# CHLRE_04g221050v5 ((1 of 3) PTHR12136 - STEROIDOGENIC ACUTE REGULATORY PROTEIN STAR), Chlamydomonas reinhardtii

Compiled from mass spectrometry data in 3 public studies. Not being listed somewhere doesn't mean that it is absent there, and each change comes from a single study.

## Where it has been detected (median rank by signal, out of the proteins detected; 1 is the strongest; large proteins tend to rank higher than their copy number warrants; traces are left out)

- cultured cells  rank 2700 of 8300 (2 studies, 2300 to 3000)

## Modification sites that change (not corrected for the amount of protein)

- S240 phosphorylation (CHLRE_04g221050v5): high light for 24 h vs normal light [Chlamydomonas reinhardtii cells grown photoautotrophically in TP medium (strains CC-124, CC-125 and CC-4375 IFT46::YFP)]: 5x higher (n=12)
- S273 phosphorylation (CHLRE_04g221050v5): high light for 24 h vs normal light [Chlamydomonas reinhardtii cells grown photoautotrophically in TP medium (strains CC-124, CC-125 and CC-4375 IFT46::YFP)]: 6.9x higher (n=12)
- S3 phosphorylation (CHLRE_04g221050v5): high light for 24 h vs normal light [Chlamydomonas reinhardtii cells grown photoautotrophically in TP medium (strains CC-124, CC-125 and CC-4375 IFT46::YFP)]: 4.9x higher (n=12)
- S362 phosphorylation (CHLRE_04g221050v5): high light for 24 h vs normal light [Chlamydomonas reinhardtii cells grown photoautotrophically in TP medium (strains CC-124, CC-125 and CC-4375 IFT46::YFP)]: 3.3x higher (n=12)